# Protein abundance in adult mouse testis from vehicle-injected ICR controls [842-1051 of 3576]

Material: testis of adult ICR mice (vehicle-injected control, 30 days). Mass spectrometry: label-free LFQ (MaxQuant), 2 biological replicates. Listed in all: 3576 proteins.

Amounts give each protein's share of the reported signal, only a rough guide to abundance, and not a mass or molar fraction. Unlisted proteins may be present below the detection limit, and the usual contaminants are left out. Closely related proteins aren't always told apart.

842. Cryz  0.02%
843. Mapk3  0.02%
844. Vat1  0.02%
845. Anp32a  0.02%
846. Rbmxl1/Rbmx  0.02%
847. Sult1e1  0.02%
848. Uqcrh  0.02%
849. Dnajc3  0.02%
850. Aifm1  0.02%
851. Dync1i2  0.02%
852. Sh3glb1  0.02%
853. Dync2h1  0.02%
854. Cdv3  0.02%
855. Nup85  0.02%
856. Sfxn3  0.02%
857. Ap1g1  0.02%
858. Iars1  0.02%
859. Tbca  0.02%
860. Sec22b  0.02%
861. Pea15  0.02%
862. Farsa  0.02%
863. Cep72  0.02%
864. Atxn10  0.02%
865. Eloc  0.02%
866. Atxn2l  0.02%
867. Stk33  0.019%
868. Ndufab1  0.019%
869. Acot9/Acot10  0.019%
870. Txnl1  0.019%
871. Tpm2  0.019%
872. Ap2m1  0.019%
873. Uqcr10  0.019%
874. Prmt1  0.019%
875. Ssna1  0.019%
876. Pfkm  0.019%
877. Fbl  0.019%
878. Vps29  0.019%
879. Idh3b  0.019%
880. Ipo4  0.019%
881. Ccar2  0.019%
882. Psmd9  0.019%
883. 1700029H14Rik  0.019%
884. Abce1  0.019%
885. Csnk2a2  0.019%
886. Carhsp1  0.019%
887. Fgb  0.019%
888. Cul5  0.019%
889. Marcksl1  0.019%
890. Psmb2  0.019%
891. Ddx17  0.019%
892. Septin14  0.019%
893. Snrpb/Snrpn  0.019%
894. Mt2  0.019%
895. Mpc2  0.019%
896. Lman2  0.019%
897. Tbl2  0.019%
898. Pfn3  0.019%
899. Rab5c  0.019%
900. Ahsg  0.019%
901. Chchd6  0.019%
902. Fdps  0.019%
903. Eif4a3  0.019%
904. Gsta1/Gsta2  0.019%
905. Nucb1  0.019%
906. Drap1  0.018%
907. Cab39  0.018%
908. Tagln  0.018%
909. Dnah17  0.018%
910. Acaa1a/Acaa1b  0.018%
911. Ciapin1  0.018%
912. Dstn  0.018%
913. Czib  0.018%
914. Cp  0.018%
915. Gsn  0.018%
916. Lars1  0.018%
917. S100a10  0.018%
918. Tor1aip1  0.018%
919. Nt5e  0.018%
920. Tdrd1  0.018%
921. Fubp1  0.018%
922. Nt5c2  0.018%
923. Col6a5  0.018%
924. Dnali1  0.018%
925. Naxe  0.018%
926. Hsd17b12  0.018%
927. Ufd1  0.018%
928. Selenbp1/Selenbp2  0.018%
929. Ykt6  0.018%
930. Uggt2  0.018%
931. Copg2  0.018%
932. Meig1  0.018%
933. Rrbp1  0.018%
934. Arf4  0.018%
935. Snrpa  0.018%
936. Por  0.018%
937. Hsd17b3  0.018%
938. Mug1  0.017%
939. Pdxdc1  0.017%
940. Ppp1r2  0.017%
941. Api5  0.017%
942. Ppp1r7  0.017%
943. Snrnp70  0.017%
944. Ptgr3  0.017%
945. Ap1b1  0.017%
946. Rad23b  0.017%
947. Gc  0.017%
948. Spcs2  0.017%
949. Rpl38  0.017%
950. Slc7a5  0.017%
951. Larp7  0.017%
952. Vps26a  0.017%
953. Puf60  0.017%
954. Lrpprc  0.017%
955. Ttc21b  0.017%
956. Ddx25  0.017%
957. Prm2  0.017%
958. Ncbp1  0.017%
959. Smarca5  0.017%
960. Eif4h  0.017%
961. Fdx1  0.017%
962. RtcA  0.017%
963. Iqgap1  0.017%
964. Nmt2  0.017%
965. Ugt1a6  0.017%
966. Strap  0.017%
967. U2af2  0.017%
968. Rcn2  0.017%
969. Dpysl5  0.017%
970. Dnajb1  0.017%
971. Dhrs7  0.017%
972. Niban1  0.017%
973. Pdcd4  0.017%
974. Pabpc6  0.017%
975. Acads  0.016%
976. Lum  0.016%
977. Myl9  0.016%
978. Fahd2a  0.016%
979. S100a6  0.016%
980. Uba3  0.016%
981. Magea13  0.016%
982. Cox6b1  0.016%
983. Rps27l  0.016%
984. Atp5mg  0.016%
985. Adprh  0.016%
986. Slc27a1  0.016%
987. Gstt3  0.016%
988. Asns  0.016%
989. Lrrc34  0.016%
990. Mt1  0.016%
991. Supt5h  0.016%
992. Syne2  0.016%
993. Alyref/Alyref2  0.016%
994. Lamp2  0.016%
995. Septin9  0.016%
996. Tppp2  0.016%
997. Mars1  0.016%
998. Gfus  0.016%
999. Ndufs2  0.016%
1000. Tgm2  0.016%
1001. Txndc12  0.016%
1002. Faf2  0.016%
1003. Kpna2  0.016%
1004. Ddx6  0.016%
1005. Gatd3  0.016%
1006. Dut  0.016%
1007. Nnt  0.016%
1008. Mgst1  0.016%
1009. Sh3bgrl3  0.016%
1010. Ppp2ca  0.016%
1011. Fscb  0.016%
1012. Hibadh  0.016%
1013. H1-9  0.016%
1014. Ppp3cc  0.015%
1015. Nampt  0.015%
1016. Sdf2l1  0.015%
1017. Cyrib  0.015%
1018. Gart  0.015%
1019. Sf3b2  0.015%
1020. Bub3  0.015%
1021. Col12a1  0.015%
1022. Sf1  0.015%
1023. Idh2  0.015%
1024. Ubxn1  0.015%
1025. Ddah1  0.015%
1026. Adad1  0.015%
1027. Rbm3  0.015%
1028. Acadm  0.015%
1029. Arpc1b  0.015%
1030. Cttn  0.015%
1031. Usp14  0.015%
1032. Blvrb  0.015%
1033. Pfkl  0.015%
1034. Sf3a3  0.015%
1035. Cul4b  0.015%
1036. Cad  0.015%
1037. Mydgf  0.015%
1038. Prorsd1  0.015%
1039. Myo6  0.015%
1040. Bcap31  0.015%
1041. Ctps1  0.015%
1042. Srrt  0.015%
1043. Rpl23  0.015%
1044. Ctsz  0.015%
1045. Cmpk1  0.015%
1046. Atp6v1b2/Atp6v1b1  0.015%
1047. Actl6a  0.015%
1048. Otub2  0.015%
1049. Pafah1b3  0.015%
1050. Ment  0.015%
1051. Samm50  0.015%